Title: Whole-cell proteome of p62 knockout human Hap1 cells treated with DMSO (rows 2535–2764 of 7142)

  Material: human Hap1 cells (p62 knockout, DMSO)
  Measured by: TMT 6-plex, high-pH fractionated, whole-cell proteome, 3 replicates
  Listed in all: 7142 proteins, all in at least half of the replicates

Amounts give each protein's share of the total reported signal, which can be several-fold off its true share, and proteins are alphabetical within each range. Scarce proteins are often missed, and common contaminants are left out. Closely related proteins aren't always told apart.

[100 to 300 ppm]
gene	protein
AKR7A2	Aflatoxin B1 aldehyde reductase member 2
ARFGAP1	ADP-ribosylation factor GTPase-activating protein 1
ARHGEF1	Rho guanine nucleotide exchange factor 1
BRD8	Bromodomain-containing protein 8
CACNA2D2	Voltage-dependent calcium channel subunit alpha-2/delta-2
CBX2	Chromobox protein homolog 2
COX5B	Cytochrome c oxidase subunit 5B, mitochondrial
CRYZ	Quinone oxidoreductase
CRYZL1	Quinone oxidoreductase-like protein 1
DAXX	Death domain-associated protein 6
DERA	Deoxyribose-phosphate aldolase
DIP2B	Disco-interacting protein 2 homolog B
DNAJC13	DnaJ homolog subfamily C member 13
DNAJC16	DnaJ homolog subfamily C member 16
DSC2	Desmocollin-2
DVL2	Segment polarity protein dishevelled homolog DVL-2
EIF4A2	Eukaryotic initiation factor 4A-II
EMC2	ER membrane protein complex subunit 2
ERAP1	Endoplasmic reticulum aminopeptidase 1
EXD2	Exonuclease 3'-5' domain-containing protein 2
FAM98A	Protein FAM98A
FNDC3B	Fibronectin type III domain-containing protein 3B
GMNN	Geminin
GNB2	Guanine nucleotide-binding protein G(I)/G(S)/G(T) subunit beta-2
GOSR1	Golgi SNAP receptor complex member 1
HPCAL1/HPCA	Hippocalcin-like protein 1
IMPA1	Inositol monophosphatase 1
INTS12	Integrator complex subunit 12
IRF2BP2	Interferon regulatory factor 2-binding protein 2
KATNA1	Katanin p60 ATPase-containing subunit A1
LUC7L	Putative RNA-binding protein Luc7-like 1
MAIP1	m-AAA protease-interacting protein 1, mitochondrial
MAP4K4	Mitogen-activated protein kinase kinase kinase kinase 4
MCU	Calcium uniporter protein, mitochondrial
MED20	Mediator of RNA polymerase II transcription subunit 20
MRPS34	Small ribosomal subunit protein mS34
NAV3	Neuron navigator 3
NOA1	Nitric oxide-associated protein 1
PDLIM7	PDZ and LIM domain protein 7
PKP2	Plakophilin-2
PML	Protein PML
POLR1F	DNA-directed RNA polymerase I subunit RPA43
POLR2G	DNA-directed RNA polymerase II subunit RPB7
PON2	Serum paraoxonase/arylesterase 2
PSMB6	Proteasome subunit beta type-6
PSTPIP2	Proline-serine-threonine phosphatase-interacting protein 2
PTCD3	Small ribosomal subunit protein mS39
PYCR2	Pyrroline-5-carboxylate reductase 2
REPS1	RalBP1-associated Eps domain-containing protein 1
RNF113A	E3 ubiquitin-protein ligase RNF113A
RNF214	RING finger protein 214
RPS26/RPS26P11	Small ribosomal subunit protein eS26
RTCA	RNA 3'-terminal phosphate cyclase
SH3BP1	SH3 domain-binding protein 1
SLC25A20	Mitochondrial carnitine/acylcarnitine carrier protein
SNRPC	U1 small nuclear ribonucleoprotein C
TAP2	Antigen peptide transporter 2
TBC1D10B	TBC1 domain family member 10B
TERF2	Telomeric repeat-binding factor 2
TRIM33	E3 ubiquitin-protein ligase TRIM33
TUBB3	Tubulin beta-3 chain
UBE2Q1	Ubiquitin-conjugating enzyme E2 Q1
VPS53	Vacuolar protein sorting-associated protein 53 homolog
WDR74	WD repeat-containing protein 74
ZFC3H1	Zinc finger C3H1 domain-containing protein

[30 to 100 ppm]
gene_name	description
A0A1W2PRB8	Cofactor required for Sp1 transcriptional activation subunit 6
AAR2	Protein AAR2 homolog
ABHD16A	Phosphatidylserine lipase ABHD16A
ACP2	Lysosomal acid phosphatase
ACYP1	Acylphosphatase-1
ADD3	Gamma-adducin
ADGRE5	Adhesion G protein-coupled receptor E5
ADI1	Acireductone dioxygenase
ADPGK	ADP-dependent glucokinase
AKAP8L	A-kinase anchor protein 8-like
AMFR	E3 ubiquitin-protein ligase AMFR
ARHGAP17	Rho GTPase-activating protein 17
ARHGAP5	Rho GTPase-activating protein 5
ARHGEF2	Rho guanine nucleotide exchange factor 2
ARIH1	E3 ubiquitin-protein ligase ARIH1
ARPC3	Actin-related protein 2/3 complex subunit 3
BAX	Apoptosis regulator BAX
BRAP	BRCA1-associated protein
C2orf49	Ashwin
C9orf78	Splicing factor C9orf78
CASC3	Protein CASC3
CASP3	Caspase-3
CDCA7	Cell division cycle-associated protein 7
CDK2	Cyclin-dependent kinase 2
CDK5RAP3	CDK5 regulatory subunit-associated protein 3
CDKN2AIP	CDKN2A-interacting protein
CEMIP2	Cell surface hyaluronidase CEMIP2
CFAP20	Cilia- and flagella-associated protein 20
CHCHD2/CHCHD2P9	Coiled-coil-helix-coiled-coil-helix domain-containing protein 2
CHEK2	Serine/threonine-protein kinase Chk2
CHMP2A	Charged multivesicular body protein 2a
CLPTM1L	Lipid scramblase CLPTM1L
CNOT10	CCR4-NOT transcription complex subunit 10
CPNE1	Copine-1
CPOX	Oxygen-dependent coproporphyrinogen-III oxidase, mitochondrial
CRABP2	Cellular retinoic acid-binding protein 2
CTDSPL2	CTD small phosphatase-like protein 2
CYB5R1	NADH-cytochrome b5 reductase 1
CYFIP2	Cytoplasmic FMR1-interacting protein 2
DIABLO	Diablo IAP-binding mitochondrial protein
DLST	Dihydrolipoyllysine-residue succinyltransferase component of 2-oxoglutarate dehydrogenase complex, mitochondrial
DOHH	Deoxyhypusine hydroxylase
DRG2	Developmentally-regulated GTP-binding protein 2
ECI2	Enoyl-CoA delta isomerase 2
EHMT1	[histone H3]-lysine(9) N-methyltransferase
ELP3	Elongator complex protein 3
ERVK3-1	Endogenous retrovirus group K3 member 1
EXOSC3	Exosome complex component RRP40
EXOSC6	Exosome complex component MTR3
EXOSC8	Exosome complex component RRP43
FAH	Fumarylacetoacetase
FAM120C	Constitutive coactivator of PPAR-gamma-like protein 2
FAM98B	Protein FAM98B
FHL2	Four and a half LIM domains protein 2
FOXRED1	FAD-dependent oxidoreductase domain-containing protein 1
GABARAPL2	Gamma-aminobutyric acid receptor-associated protein-like 2
GEMIN4	Gem-associated protein 4
GIT1	ARF GTPase-activating protein GIT1
GNPAT	Dihydroxyacetone phosphate acyltransferase
GOLPH3	Golgi phosphoprotein 3
HTT	Huntingtin
IDH3G	Isocitrate dehydrogenase [NAD] subunit gamma, mitochondrial
ILKAP	Integrin-linked kinase-associated serine/threonine phosphatase 2C
INTS6	Integrator complex subunit 6
IPO11	Importin-11
IRGQ	Immunity-related GTPase family Q protein
JPH1	Junctophilin-1
KPNA1	Importin subunit alpha-5
LDLR	Low-density lipoprotein receptor
LGALS3BP	Galectin-3-binding protein
LLGL1	Lethal(2) giant larvae protein homolog 1
LNPK	Endoplasmic reticulum junction formation protein lunapark
LRP1	Prolow-density lipoprotein receptor-related protein 1
LRP6	Low-density lipoprotein receptor-related protein 6
MBOAT7	Membrane-bound acylglycerophosphatidylinositol O-acyltransferase MBOAT7
MEPCE	7SK snRNA methylphosphate capping enzyme
MGST1	Microsomal glutathione S-transferase 1
MMS19	MMS19 nucleotide excision repair protein homolog
MRPL9	Large ribosomal subunit protein bL9m
MTCH1	Mitochondrial carrier homolog 1
MYG1	MYG1 exonuclease
MYL6B	Myosin light chain 6B
NCAPG2	Condensin-2 complex subunit G2
NEDD1	Protein NEDD1
NELFB	Negative elongation factor B
NEMP1	Nuclear envelope integral membrane protein 1
NFKB1	Nuclear factor NF-kappa-B p105 subunit
NHERF2	Na(+)/H(+) exchange regulatory cofactor NHE-RF2
NSD1	Histone-lysine N-methyltransferase, H3 lysine-36 specific
NUDT11	Diphosphoinositol polyphosphate phosphohydrolase 3-beta
NUDT12	NAD-capped RNA hydrolase NUDT12
OCIAD2	OCIA domain-containing protein 2
PARP2	Poly [ADP-ribose] polymerase 2
PBX1	Pre-B-cell leukemia transcription factor 1
PCK2	Phosphoenolpyruvate carboxykinase [GTP], mitochondrial
PDCD10	Programmed cell death protein 10
PHF8	Histone lysine demethylase PHF8
PLOD2	Procollagen-lysine,2-oxoglutarate 5-dioxygenase 2
PPA2	Inorganic pyrophosphatase 2, mitochondrial
PPFIBP1	Liprin-beta-1
PPIH	Peptidyl-prolyl cis-trans isomerase H
PPM1B	Protein phosphatase 1B
PPP1R18	Phostensin
PPP1R9B	Neurabin-2
PTRHD1	Putative peptidyl-tRNA hydrolase PTRHD1
PYCR1	Pyrroline-5-carboxylate reductase 1, mitochondrial
QRSL1	Glutamyl-tRNA(Gln) amidotransferase subunit A, mitochondrial
RAB11A	Ras-related protein Rab-11A
RAB3D	Ras-related protein Rab-3D
RAB8B	Ras-related protein Rab-8B
RBM12B	RNA-binding protein 12B
RBM8A	RNA-binding protein 8A
RCOR1	REST corepressor 1
RFC2	Replication factor C subunit 2
RFC3	Replication factor C subunit 3
RFT1	Man(5)GlcNAc(2)-PP-dolichol translocation protein RFT1
RIPOR1	Rho family-interacting cell polarization regulator 1
RMDN1	Regulator of microtubule dynamics protein 1
RNASEH2A	Ribonuclease H2 subunit A
RNASEH2B	Ribonuclease H2 subunit B
RNF121/RNF175	E3 ubiquitin ligase RNF121
RPA3	Replication protein A 14 kDa subunit
RPE/RPEL1	Ribulose-phosphate 3-epimerase
RPS19BP1	Active regulator of SIRT1
RPUSD2	Pseudouridylate synthase RPUSD2
RUSF1	RUS family member 1
SCARB1	Scavenger receptor class B member 1
SERF2	Small EDRK-rich factor 2
SFSWAP	Splicing factor, suppressor of white-apricot homolog
SH3KBP1	SH3 domain-containing kinase-binding protein 1
SLC12A4	Solute carrier family 12 member 4
SLC25A15	Mitochondrial ornithine transporter 1
SLC25A22	Mitochondrial glutamate carrier 1
SMAP	Small acidic protein
SMC6	Structural maintenance of chromosomes protein 6
SNX27	Sorting nexin-27
SORL1	Sortilin-related receptor
SPG7	Mitochondrial inner membrane m-AAA protease component paraplegin
SREK1	Splicing regulatory glutamine/lysine-rich protein 1
SRSF9	Serine/arginine-rich splicing factor 9
STK10	Serine/threonine-protein kinase 10
SURF6	Surfeit locus protein 6
TBC1D9B	TBC1 domain family member 9B
TES	Testin
TFB2M	Dimethyladenosine transferase 2, mitochondrial
TK1	Thymidine kinase, cytosolic
TMEM131	Transmembrane protein 131
TNRC6B	Trinucleotide repeat-containing gene 6B protein
TPPP3	Tubulin polymerization-promoting protein family member 3
TSNAX	Translin-associated protein X
TTC9C	Tetratricopeptide repeat protein 9C
TUBG1/TUBG2	Tubulin gamma-1 chain
TXNL4A	Thioredoxin-like protein 4A
TYW1/TYW1B	S-adenosyl-L-methionine-dependent tRNA 4-demethylwyosine synthase TYW1
USP11	Ubiquitin carboxyl-terminal hydrolase 11
USP19	Ubiquitin carboxyl-terminal hydrolase 19
USP3	Ubiquitin carboxyl-terminal hydrolase 3
VPS33B	Vacuolar protein sorting-associated protein 33B
WASF2	Actin-binding protein WASF2
WASH3P/WASH2P/WASHC1	Putative WAS protein family homolog 3
WDR33	pre-mRNA 3' end processing protein WDR33
WDR48	WD repeat-containing protein 48
XRCC4	DNA repair protein XRCC4
ZMYM2	Zinc finger MYM-type protein 2
ZWILCH	Protein zwilch homolog